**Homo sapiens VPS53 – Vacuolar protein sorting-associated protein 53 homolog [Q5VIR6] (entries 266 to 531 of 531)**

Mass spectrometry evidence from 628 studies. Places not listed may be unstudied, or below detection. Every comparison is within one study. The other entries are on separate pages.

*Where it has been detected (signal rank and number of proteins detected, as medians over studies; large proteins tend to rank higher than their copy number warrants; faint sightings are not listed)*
SET-2 cells | rank 3000 of 5900 (1 study)
blood outgrowth endothelial cells | rank 3600 of 8300 (1 study)
HEK293 cells | rank 3300 of 7100 (27 studies, middle half 2900 to 3800)
tumor | rank 3100 of 6200 (1 study)
skin fibroblasts | rank 2800 of 5000 (4 studies, 2600 to 4100)
Panc-1 cells | rank 3300 of 6800 (4 studies, 2300 to 4200)
lymphoma cell lines | rank 3800 of 9100 (1 study)
SW620 cells | rank 3300 of 6800 (3 studies, 2500 to 4200)
SNU-387 cells | rank 3200 of 6300 (2 studies, 2600 to 3700)
kidney endothelial cells | rank 3700 of 8500 (1 study)
colon organoids | rank 2900 of 5400 (2 studies, 2300 to 3600)
K562 cells | rank 3300 of 7000 (16 studies, middle half 2800 to 3800)
RCC4 cells | rank 3200 of 6300 (1 study)
colon | rank 3000 of 5600 (2 studies, 2700 to 3300)
U251 cells | rank 3300 of 6600 (2 studies, 2700 to 3800)
cancer-associated fibroblasts | rank 3300 of 6700 (2 studies, 3100 to 3400)
NCI-H292 cells | rank 3100 of 6000 (1 study)
platelets | rank 2400 of 3500 (3 studies, 1700 to 2700)
iPSC-derived cortical neurons | rank 3000 of 5500 (2 studies, 1700 to 4300)
A673 cells | rank 3100 of 5900 (2 studies, 2600 to 3600)
lung endothelial cells | rank 3700 of 8500 (1 study)
iPSC-derived myoblasts | rank 3100 of 5700 (1 study)
liver | rank 2900 of 5100 (3 studies, 2000 to 3300)
293T cells (Homo sapiens with Severe acute respiratory syndrome coronavirus 2) | rank 3600 of 7600 (1 study)
KM12SM cells | rank 3300 of 6700 (1 study)
Panc 10.05 cells | rank 3000 of 5500 (1 study)
midbrain organoids | rank 3200 of 6300 (1 study)
T2 cells | rank 2800 of 4700 (1 study)
high-grade glioma | rank 2800 of 4600 (1 study)
MV4-11 cells | rank 3400 of 7000 (4 studies, 2900 to 5000)
induced pluripotent stem cells | rank 3600 of 7800 (10 studies, middle half 3000 to 4600)
293T cells | rank 3600 of 7600 (1 study)
22Rv1 cells | rank 3300 of 6300 (4 studies, 1800 to 3600)
cerebellum | rank 2500 of 3800 (1 study)
breast | rank 3300 of 6600 (2 studies, 3000 to 3700)
brain endothelial cells | rank 3800 of 8500 (1 study)
SU.86.86 cells | rank 3700 of 7900 (1 study)
liver endothelial cells | rank 3800 of 8400 (1 study)
Huh7 cells | rank 3600 of 7600 (7 studies, 2400 to 4900)
BJ-5ta cells | rank 3300 of 6400 (1 study)
Ewing sarcoma xenograft tumors (Homo sapiens with Mus musculus) | rank 3100 of 5600 (1 study)
epidermis of skin equivalent | rank 2500 of 3700 (1 study)
bronchoalveolar lavage fluid | rank 2800 of 4600 (1 study)
H4 cells | rank 3000 of 5100 (1 study)
mammary epithelial and breast cancer cell lines | rank 2800 of 4300 (1 study)
HepAD38 cells | rank 2800 of 4400 (1 study)
subcutaneous adipose tissue | rank 2600 of 3900 (1 study)
DLD-1 cells | rank 4000 of 8900 (3 studies, 3000 to 4200)
iPSC-derived cardioids | rank 2800 of 4600 (1 study)
endothelial colony forming cells | rank 3800 of 8300 (1 study)
prostate cancer organoids | rank 3600 of 7100 (1 study)
LNCaP cells | rank 3400 of 6300 (5 studies, 1700 to 4000)
UT-7 cells | rank 3300 of 5900 (1 study)
HPAF-II cells | rank 3000 of 4900 (1 study)
Huh7 cells (Homo sapiens with Severe acute respiratory syndrome coronavirus 2) | rank 3700 of 7600 (1 study)
A549-ACE2 cells (Homo sapiens with Severe acute respiratory syndrome-related coronavirus) | rank 3200 of 5700 (1 study)
carotid atherosclerotic plaque | rank 2800 of 4400 (1 study)
neutrophils | rank 2700 of 4000 (2 studies, 2000 to 3400)
A549-ACE2 cells (Homo sapiens with Severe acute respiratory syndrome coronavirus 2) | rank 3200 of 5700 (3 studies, 3200 to 4200)
bronchial epithelial cells (Homo sapiens with Severe acute respiratory syndrome-related coronavirus) | rank 3200 of 5400 (1 study)
PEO1 cells | rank 3400 of 6300 (1 study)
right atrium | rank 3100 of 5200 (2 studies, 2700 to 3600)
A375 cells | rank 3500 of 6500 (8 studies, middle half 3300 to 3600)
bronchial epithelial cells (Homo sapiens with Severe acute respiratory syndrome coronavirus 2) | rank 3200 of 5400 (1 study)
AML cells | rank 3400 of 6200 (2 studies, 2400 to 4400)
KMS-34 cells | rank 3000 of 4700 (1 study)
SUM159PT cells | rank 3400 of 6000 (4 studies, 1300 to 4000)
MDA-MB-415 cells | rank 2800 of 4000 (1 study)
lung microvascular endothelial cells | rank 3000 of 4600 (1 study)
ovarian tumor | rank 3700 of 7300 (3 studies, 3100 to 3800)
KM12L4a cells | rank 3300 of 5600 (1 study)
HepG2 cells | rank 3900 of 8000 (10 studies, middle half 3400 to 4200)
HFF-1 cells | rank 3700 of 7200 (2 studies, 3200 to 4300)
T cells | rank 3200 of 5100 (1 study)
RPTEC/TERT1 cells | rank 2800 of 4000 (1 study)
colon cancer cells | rank 3400 of 6100 (1 study)
pancreatic cancer cells | rank 3700 of 7000 (2 studies, 3600 to 3800)
left atrium | rank 3200 of 5300 (1 study)
SK-N-BE(2) cells (Homo sapiens with Human alphaherpesvirus 3) | rank 3300 of 5600 (1 study)
memory T cells | rank 3300 of 5500 (1 study)
TEX cells | rank 3600 of 6800 (1 study)
HFF-1 cells (Homo sapiens with Human betaherpesvirus 5) | rank 3200 of 5100 (1 study)
NCI-H2030 cells | rank 3300 of 5600 (2 studies, 2800 to 3800)
A549-ACE2 cells | rank 3300 of 5700 (3 studies, 3200 to 4000)
H441 cells | rank 3900 of 7700 (2 studies, 3500 to 4400)
brain organoids (Homo sapiens with Oropouche virus) | rank 3200 of 5200 (1 study)
AC16 cells | rank 3600 of 6500 (2 studies, 3500 to 3600)
N/TERT-1 keratinocytes | rank 3700 of 6900 (1 study)
EBC-1 cells | rank 3800 of 7100 (1 study)
RS4;11 cells | rank 3400 of 5800 (1 study)
QBI-293 cells | rank 3800 of 7000 (1 study)
DU145 cells | rank 3600 of 6200 (2 studies, 3300 to 3800)
embryonic stem cells | rank 4100 of 8100 (4 studies, 2400 to 5700)
iPS cells | rank 3800 of 7100 (2 studies, 2200 to 5400)
HMy2.C1R cells | rank 4000 of 7700 (1 study)
A431 cells | rank 4000 of 8000 (2 studies, 2900 to 5200)
metastatic pancreatic ductal adenocarcinoma tumor | rank 3800 of 7000 (1 study)
A1847 cells | rank 3000 of 4400 (1 study)
skin tumor | rank 3700 of 6500 (1 study)
skin | rank 3100 of 4700 (1 study)
THP-1 macrophages | rank 3400 of 5600 (3 studies, 2100 to 3500)
HPNE cells | rank 3200 of 4900 (1 study)
SK-MEL-239 cells | rank 3100 of 4700 (1 study)
HCT116 cells | rank 3800 of 6700 (15 studies, middle half 3400 to 4100)
left ventricle | rank 3600 of 6100 (2 studies, 3400 to 3800)
OCI-AML3 cells | rank 3600 of 6000 (1 study)
SK-MEL-2 cells | rank 3700 of 6600 (1 study)
D283 Med cells | rank 4500 of 9600 (1 study)
keratinocytes | rank 3100 of 4500 (2 studies, 2800 to 3400)
SEM cells | rank 4200 of 8100 (1 study)
mobilized peripheral blood CD34+ cells | rank 4200 of 8300 (1 study)
OVCAR-8 cells | rank 3700 of 6300 (2 studies, 3400 to 4000)
vertebra | rank 3500 of 5700 (1 study)
T24 cells | rank 4100 of 7700 (2 studies, 3400 to 4900)
cholangiocytes | rank 4100 of 7500 (1 study)
iPSC-derived cardiac cells | rank 3900 of 6800 (1 study)
ML-2 cells | rank 3600 of 5800 (1 study)
Capan-2 cells | rank 3300 of 4900 (1 study)
trophectoderm-like cells | rank 4400 of 8600 (1 study)
vertebra bone marrow | rank 3500 of 5400 (1 study)
SD-1 cells | rank 3600 of 5700 (1 study)
H460 cells | rank 3900 of 6500 (1 study)
KCNR cells | rank 4500 of 8700 (1 study)
HEK293 Flp-In cells | rank 4400 of 8400 (1 study)
leukemic stem/progenitor cells | rank 4300 of 7800 (1 study)
mammary xenograft tumor (Homo sapiens with Mus musculus) | rank 4400 of 8100 (1 study)
sperm | rank 3400 of 5000 (3 studies, 3100 to 3600)
MOLM-13 cells | rank 4200 of 7600 (2 studies, 4100 to 4400)
EA.hy926 cells | rank 4300 of 7900 (2 studies, 4200 to 4400)
naive T cells | rank 3600 of 5400 (1 study)
Flp-In T-REx 293 cells | rank 4400 of 8300 (1 study)
HCT-15 cells | rank 3600 of 5400 (1 study)
HEL92.1.7 cells | rank 3700 of 5800 (1 study)
A375R cells | rank 3700 of 5600 (1 study)
T-REx-293 cells | rank 4100 of 7100 (2 studies, 3400 to 4700)
gastric cancer cell lines | rank 4200 of 7500 (1 study)
cancer cell lines | rank 4100 of 6900 (2 studies, 3500 to 4700)
pericytes | rank 3900 of 6500 (1 study)
Mast97 cells | rank 4600 of 8700 (1 study)
EOL-1 cells | rank 3800 of 5900 (1 study)
HUVEC-CS cells | rank 3800 of 5900 (1 study)
PL-21 cells | rank 3800 of 5700 (1 study)
AMO-1 cells | rank 3600 of 5300 (1 study)
Kasumi-1 cells | rank 3800 of 5900 (1 study)
PNT1A cells | rank 3600 of 5300 (1 study)
OCI-AML2 cells | rank 3900 of 6100 (1 study)
PSN1 cells | rank 4700 of 8900 (1 study)
peripheral blood leukemia cells | rank 3800 of 5800 (1 study)
MAST109 cells | rank 4700 of 8700 (1 study)
KG-1 cells | rank 3900 of 6000 (1 study)
hippocampal graft (Homo sapiens with Mus musculus) | rank 4400 of 7600 (1 study)
OPM-2 cells | rank 4600 of 8100 (1 study)
LP-1 cells | rank 4600 of 8100 (1 study)
THP-1 cells | rank 4000 of 6000 (5 studies, 1800 to 4500)
anterior lens capsule | rank 3800 of 5500 (1 study)
neural stem cells | rank 4700 of 8400 (2 studies, 4400 to 5000)
NB4 cells | rank 4000 of 6000 (1 study)
VL-17A cells | rank 4100 of 6100 (1 study)
embryoid bodies | rank 4400 of 7200 (1 study)
pericytes (Homo sapiens with Human immunodeficiency virus 1 with Severe acute respiratory syndrome coronavirus 2) | rank 4200 of 6500 (1 study)
OCI-AML5 cells | rank 4000 of 5900 (1 study)
intestinal organoid monolayers (Homo sapiens with microbial community) | rank 4200 of 6300 (1 study)
SIG-M5 cells | rank 4000 of 5800 (1 study)
CD8+ CAR-T cells | rank 4200 of 6400 (1 study)
pericytes (Homo sapiens with Severe acute respiratory syndrome coronavirus 2) | rank 4300 of 6500 (1 study)
MM6 cells | rank 4100 of 5900 (1 study)
luminal progenitor cells | rank 4100 of 5800 (1 study)
MD55A3 cells | rank 4700 of 7700 (1 study)
SKOV3-IP1 cells | rank 4300 of 6300 (1 study)
iPSC-derived midbrain dopaminergic neurons | rank 4500 of 6800 (2 studies, 4400 to 4700)

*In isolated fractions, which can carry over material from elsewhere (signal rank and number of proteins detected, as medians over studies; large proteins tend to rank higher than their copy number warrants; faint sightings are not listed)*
fetal cortex cerebroids, soluble ECM fraction | rank 220 of 2800 (1 study)
fibroblasts, organelles (Homo sapiens with Murine respirovirus) | rank 600 of 6700 (1 study)
fibroblasts, organelles | rank 600 of 6700 (1 study)
fetal cortex cerebroids, insoluble extracellular matrix fraction | rank 550 of 2500 (1 study)
cerebral cortex, synaptoneurosomes | rank 1000 of 5400 (1 study)
HEK293 cells, polysome fractions 9-10 | rank 750 of 2900 (1 study)
angular gyrus, Sarkosyl-soluble fraction | rank 920 of 4000 (1 study)
hippocampus, RIPA buffer extract | rank 1000 of 4200 (1 study)
metastatic melanoma tissue, extracellular vesicles | rank 1300 of 6000 (1 study)
IMR-90 cells, insoluble fraction | rank 1500 of 7300 (1 study)
fibroblasts, nucleus | rank 1600 of 6600 (1 study)
spinal cord, synaptoneurosomes | rank 1500 of 5500 (1 study)
fibroblasts, cytosol (Homo sapiens with Murine respirovirus) | rank 1500 of 5900 (1 study)
fibroblasts, cytosol | rank 1600 of 6100 (1 study)
fibroblasts, nucleus (Homo sapiens with Murine respirovirus) | rank 1700 of 6600 (1 study)

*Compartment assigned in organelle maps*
cytosol (UniProt gives Golgi and endosome membrane) | NCI-H727 cells
ribosome (UniProt gives Golgi and endosome membrane) | CFBE41o- cells

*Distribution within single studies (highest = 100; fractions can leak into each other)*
foreskin fibroblasts 100, embryoid bodies 40, induced pluripotent stem cells 34
RKO cells 100, HT-29 cells 49, induced pluripotent stem cells 46
SET-2 cells 100, UT-7 cells 82, U-937 cells 76, RS4;11 cells 73, down to PLB-985 cells 30
COR-L24 cells 100, TT cells 70, SU.86.86 cells 29, KYSE-270 cells 29
HEK293T cells 100, RPE1 cells 87, HCT116 cells 64, U2OS cells 56
HuH-1 cells 100, PLC/PRF/5 cells 99, Hep3B cells 92, SNU-387 cells 90, down to HLE cells 48
NCI-H1975 cells 100, MCF7 cells 83, NCI-H2030 cells 69, Jurkat cells 68, down to LPS141 cells 46
AsPC-1 cells 100, SW1990 cells 97, PANC-1 cells 94, MIA PaCa-2 cells 87, down to Panc 10.05 cells 55
HuH-1 cells 100, PLC/PRF/5 cells 98, Hep3B cells 91, SNU-387 cells 88, down to PH5CM-LTb1 cells 40

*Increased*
22Rv1 prostate cancer cells vs benign RWPE-1 cells, both in MEM [human 22Rv1 prostate cancer cells vs human RWPE-1 benign prostate epithelial cells]: 1.6-fold (n=3)
dBET6-resistant vs parental [human A1847 ovarian cancer cells]: 2.1-fold (n=4)
thalidomide-degrader-resistant vs parental [human A1847 ovarian cancer cells]: 1.9-fold (n=4)
BT-549 triple-negative breast cancer cells vs non-tumorigenic MCF-10A cells [human BT-549 breast cancer cells vs human MCF-10A breast epithelial cells]: 1.7-fold (n=9)
SARS-CoV-2 infection (24 h) vs mock [human Calu-3 cells]: 1.5-fold (n=3)
day 70 vs day 0 of differentiation [human cerebral organoids derived from stem cells]: 1.4-fold (n=4)
day 120 vs day 0 of differentiation [human cerebral organoids derived from stem cells]: 1.4-fold (n=4)
cortical organoids (IDMA medium) vs undifferentiated iPSCs [10-week cortical organoids differentiated from human induced pluripotent stem cells vs human induced pluripotent stem cells (UCLiOO017-A-1 line)]: 2.8-fold (n=3)
cortical organoids (BrainPhys medium) vs undifferentiated iPSCs [10-week cortical organoids differentiated from human induced pluripotent stem cells vs human induced pluripotent stem cells (UCLiOO017-A-1 line)]: 1.8-fold (n=3)
gefitinib-resistant HCC827/GR vs parental HCC827 [human HCC827 lung adenocarcinoma cells]: 1.8-fold (n=3)
PSTK knockout vs wild type [human HT-1080 cells]: 1.6-fold (n=5)
day 2 vs day 0 of neuronal differentiation [H9 human embryonic stem cells differentiating into induced neurons by NGN2 induction]: 1.3-fold (n=2)
day 4 vs day 0 of neuronal differentiation [H9 human embryonic stem cells differentiating into induced neurons by NGN2 induction]: 1.7-fold (n=2)
day 6 vs day 0 of neuronal differentiation [H9 human embryonic stem cells differentiating into induced neurons by NGN2 induction]: 1.7-fold (n=2)
day 8 vs day 0 of neuronal differentiation [H9 human embryonic stem cells differentiating into induced neurons by NGN2 induction]: 1.7-fold (n=2); this study has 2 more such comparisons
day 7 of neuronal induction vs undifferentiated iPSCs [human iPSC-derived cells carrying doxycycline-inducible NGN2, cultured feeder-free]: 2-fold (n=3)
day 14 of neuronal induction vs undifferentiated iPSCs [human iPSC-derived cells carrying doxycycline-inducible NGN2, cultured feeder-free]: 2-fold (n=3)
day 60 vs day 5 of maturation, cTnC D65A mutant [human iPSC-derived cardiomyocytes]: 3.3-fold (n=3)
iPSC-derived endothelial cells (day 21) vs undifferentiated iPSCs [human iPSC-derived endothelial cells vs human induced pluripotent stem cells]: 2.2-fold (n=3)
day 17 of differentiation vs day 0 [human induced pluripotent stem cells differentiated into keratinocytes in culture]: 1.5-fold (n=5)
day 3 of neuronal differentiation vs undifferentiated iPSCs [human KOLF2.1J iPSCs differentiated into neurons in culture]: 1.7-fold (n=5)
day 7 of neuronal differentiation vs undifferentiated iPSCs [human KOLF2.1J iPSCs differentiated into neurons in culture]: 1.9-fold (n=5)
day 10 of neuronal differentiation vs undifferentiated iPSCs [human KOLF2.1J iPSCs differentiated into neurons in culture]: 2.4-fold (n=5)
day 14 of neuronal differentiation vs undifferentiated iPSCs [human KOLF2.1J iPSCs differentiated into neurons in culture]: 2.2-fold (n=5); this study has 2 more such comparisons
day 21 of differentiation vs day 0 iPSCs [human Ff-I01 iPSCs differentiated into hepatocyte-like cells in 2D culture]: 1.4-fold (n=3)
MDA-MB-231 triple-negative breast cancer cells vs non-tumorigenic MCF-10A cells [human MDA-MB-231 breast cancer cells vs human MCF-10A breast epithelial cells]: 1.6-fold (n=9)
day 10 vs day 1 of differentiation, without IGF1 [primary human myotubes differentiated in culture from skeletal muscle myoblasts in serum-free medium]: 1.6-fold (n=4)
BCL2 inhibitor (72 h) vs DMSO [human high-grade serous ovarian cancer cells]: 5.9-fold (n=3)
PC3 prostate cancer cells vs benign RWPE-1 cells, both in MEM [human PC3 prostate cancer cells vs human RWPE-1 benign prostate epithelial cells]: 1.8-fold (n=3)
STAU1 knockdown vs control [human RD embryonal rhabdomyosarcoma cells]: 1.6-fold (n=3)
day 8 vs day 0 of neuronal induction, 2D culture [human ReNcell neural stem cells differentiated into neurons]: 1.4-fold (n=2)
day 18 vs day 0 of neuronal induction, 2D culture [human ReNcell neural stem cells differentiated into neurons]: 1.3-fold (n=2)
day 8 vs day 0 of neuronal induction, 3D culture [human ReNcell neural stem cells differentiated into neurons]: 1.4-fold (n=2)
day 18 vs day 0 of neuronal induction, 3D culture [human ReNcell neural stem cells differentiated into neurons]: 1.7-fold (n=2)

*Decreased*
RTCB knockout vs non-targeting control, both pre-treated with interferon alpha [human A549 lung adenocarcinoma cells pre-treated with interferon alpha]: quantified only in NTC control (n=4)
EBV infection (4 days) vs uninfected [primary B cells isolated from human peripheral blood and cultured]: 1.4-fold (n=3)
EBV infection (7 days) vs uninfected [primary B cells isolated from human peripheral blood and cultured]: 1.4-fold (n=3)
24 h after induction vs uninduced, both DMSO vehicle [chromatin fraction of human BLaER1 cells]: 2-fold (n=3)
c9+FTLD-TDP vs healthy control [brain tissue from human donors]: 1.8-fold (n=10)
cerebral amyloid angiopathy vs non-demented controls (Braak 0-3) [frontal cortex tissue homogenates from human donors]: 1.7-fold (n=5)
indisulam (24 h) vs DMSO [human HCT116 cells]: 1.9-fold (n=6)
narciclasine (24 h) vs DMSO [human HMC3 microglial cells]: 1.8-fold (n=3)
Torin2 (24 h) vs DMSO [human HMC3 microglial cells]: 1.7-fold (n=3)
iPSC 201B7 vs parental dermal fibroblasts [human induced pluripotent stem cells 201B7 vs human dermal fibroblasts HDF1388 in culture]: 1.7-fold (n=3)
day 7 of differentiation vs day 0 iPSCs [human Ff-I01 iPSCs differentiated into hepatocyte-like cells in 2D culture]: 1.4-fold (n=3)
IGF1 supplementation vs none, day 9 of differentiation [primary human myotubes differentiated in culture from skeletal muscle myoblasts in serum-free medium]: 1.6-fold (n=4)
IGF1 supplementation vs none, day 10 of differentiation [primary human myotubes differentiated in culture from skeletal muscle myoblasts in serum-free medium]: 1.8-fold (n=4)
500 nM brequinar (7 days) vs DMSO [human PaTu-8902 pancreatic cancer cells]: 1.3-fold (n=3)
temozolomide for 6 days vs untreated [human U251 glioblastoma cells under continuous temozolomide treatment]: 1.9-fold (n=5)
H2O2 (60 min) vs untreated [chromatin fraction of human U2OS cells]: 2.6-fold (n=4)

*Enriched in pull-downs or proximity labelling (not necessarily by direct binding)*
APEX2-ILK induced vs not induced [streptavidin pull-downs of BN2-labeled proteins from human cells with doxycycline-inducible APEX2-ILK]: 2-fold (n=3)
FAM134B BiCAP pull-down vs control vector pull-down, both with Torin 1 [anti-GFP BiCAP pull-downs from human HEK293T cells co-expressing V1 and V2 constructs]: 3.4-fold (n=3)
lysosomal APEX2 (LAMP1) vs cytosolic APEX2 (NES) [streptavidin pull-downs of APEX2-biotinylated proteins from human HEK293T cells]: 5.1-fold (n=3)
EV RNA-tagged pull-down vs control, 3 h co-incubation [RNA-binding protein pull-downs from human Jurkat T cells co-incubated with EVs from RBE cells]: quantified only in EV RNA 3 h (n=3)
Flag-UBL3 pull-down vs Flag empty vector [anti-FLAG pull-downs from human MDA-MB-231 cells]: 6.1-fold (n=3)
SLAP-Flag pull-down vs control pull-down [anti-Flag pull-downs from human SW620 colorectal cancer cells]: 3.1-fold (n=3)

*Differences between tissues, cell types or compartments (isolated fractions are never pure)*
CAF secretome vs colorectal cancer cell secretome [Homo sapiens culture medium]: 2.4-fold higher (n=9)
nucleus vs cytosol, resting cells [Homo sapiens CD4+ T cells]: 4.8-fold lower (n=3)
membrane/organelle fraction vs cytosol, resting cells [Homo sapiens CD4+ T cells]: 3.1-fold lower (n=3)
fibroblasts vs iPSCs [Homo sapiens]: 3-fold higher (n=3)
foreskin fibroblasts vs HS980 embryonic stem cells [Homo sapiens]: 1.6-fold higher (n=3)
nuclear fraction vs cytoplasmic fraction [Homo sapiens HEK293F cells]: 1.8-fold lower (n=4)
microsomes vs cell lysate [human HEK293T cells expressing cleavable epitope-tagged REEP5]: 1.5-fold lower (n=3)
microsomes vs cell lysate [human HEK293T cells expressing cleavable epitope-tagged SEC61b]: 1.4-fold lower (n=3)
HUVECs vs iPSCs [Homo sapiens]: 2-fold higher (n=3)
100,000 g pellet vs 10,000 g pellet [extracellular vesicles from conditioned medium of human Jurkat cells]: 1.6-fold higher (n=3)
hSYN1::dTomato+ neurons vs SOX2::EGFP+ progenitors at day 60 [Homo sapiens]: 1.4-fold higher (n=3)
RKO cells vs iPSCs [Homo sapiens]: 2.2-fold higher (n=3)

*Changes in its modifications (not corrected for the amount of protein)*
K133 acetylation (Q5VIR6): KANSL2 knockout vs wild type [human JJN3 multiple myeloma cells]: 1.3-fold lower (n=4)
T813 phosphorylation (Q5VIR6): 10% serum (10 min) vs untreated [human cardiac myocytes (HCM) in culture]: 5.2-fold lower (n=4)